# TP53BP1 Tumor protein p53 binding protein 1 in Gallus gallus

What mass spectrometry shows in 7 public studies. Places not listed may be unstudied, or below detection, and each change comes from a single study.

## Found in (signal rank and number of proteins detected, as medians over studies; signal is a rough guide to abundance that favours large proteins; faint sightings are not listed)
- brain — no. 2000 of 6300 (1 study)
- bursa of Fabricius (Gallus gallus with Reticuloendotheliosis virus) — no. 1900 of 5600 (1 study)
- midbrain — no. 1900 of 5800 (1 study)
- chondrogenic micromass culture — no. 2700 of 5900 (1 study)

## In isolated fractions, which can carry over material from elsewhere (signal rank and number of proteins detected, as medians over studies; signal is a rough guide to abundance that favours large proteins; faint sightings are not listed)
- DT40 cells, chromatin — no. 1100 of 4200 (1 study)

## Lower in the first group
- day 15 vs day 1 of chondrogenic culture — chondrogenic micromass cultures from chicken embryonic limb bud chondroprogenitor cells — quantified only in Day 1 (n=3)
- day 6 vs day 1 of chondrogenic culture — chondrogenic micromass cultures from chicken embryonic limb bud chondroprogenitor cells — 2.7x (n=3)

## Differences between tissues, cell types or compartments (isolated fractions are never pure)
- migrasomes (collagen) vs cell body — Gallus gallus embryo cells — 1.8x lower (n=3)
- migrasomes (trypsin) vs cell body — Gallus gallus embryo cells — 1.8x lower (n=2)

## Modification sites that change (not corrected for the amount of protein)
- S1371 phosphorylation (A0A1D5P3K1): 4 h incubation at 37.8 °C vs diapause — chicken embryos (blastoderm) — 1.4x higher (n=3)
- S1403 phosphorylation (A0A1D5P3K1): diapause (cold storage at 16 °C for about a week) vs fresh — chicken embryos (blastoderm) — 1.3x higher (n=3)
- S1403 phosphorylation (A0A1D5P3K1): 4 h incubation at 37.8 °C vs diapause — chicken embryos (blastoderm) — 1.7x lower (n=3)
- S855 phosphorylation (A0A1D5P3K1): diapause (cold storage at 16 °C for about a week) vs fresh — chicken embryos (blastoderm) — 1.5x higher (n=3)
- T1136+S1137+S1146 phosphorylation (A0A1D5P3K1): diapause (cold storage at 16 °C for about a week) vs fresh — chicken embryos (blastoderm) — 1.5x higher (n=3)
- T1136+S1137+S1146 phosphorylation (A0A1D5P3K1): 4 h incubation at 37.8 °C vs diapause — chicken embryos (blastoderm) — 1.5x lower (n=3)
- T840 phosphorylation (A0A1D5P3K1): 4 h incubation at 37.8 °C vs diapause — chicken embryos (blastoderm) — 1.3x higher (n=3)